## Nrsn1, Neurensin-1 in Mus musculus [P97799]

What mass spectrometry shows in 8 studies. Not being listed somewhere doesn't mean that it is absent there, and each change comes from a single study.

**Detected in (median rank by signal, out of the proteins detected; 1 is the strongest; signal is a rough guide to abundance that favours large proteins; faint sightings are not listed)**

- hypothalamus — rank 2200 of 6300 (3 studies, 2100 to 2800)
- thalamus — rank 5000 of 8800 (1 study)
- brain — rank 5300 of 9700 (2 studies, 5300 to 5400)
- striatum — rank 5500 of 7800 (1 study)

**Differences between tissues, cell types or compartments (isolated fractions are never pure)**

- cranial vs spinal motor neurons, both untreated at 0 h, in Mus musculus: 2.5-fold higher (n=2)
- kidney vs brain, in Mus musculus: 2.8-fold lower (n=2)
- liver vs brain, in Mus musculus: 3.2-fold lower (n=2)